alcama, CD166 antigen homolog A in Danio rerio

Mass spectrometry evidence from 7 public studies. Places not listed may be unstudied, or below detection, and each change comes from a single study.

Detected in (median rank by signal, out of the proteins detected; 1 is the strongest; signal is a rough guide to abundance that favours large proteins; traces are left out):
* embryo — rank 850 of 7700 (1 study)
* ventricle — rank 800 of 5000 (1 study)
* atrium — rank 1100 of 5300 (1 study)
* larval trunk — rank 1200 of 5700 (1 study)
* eye — rank 950 of 2700 (1 study)
* retina — rank 750 of 1300 (1 study)
* larva — rank 2200 of 3500 (2 studies, 460 to 4000)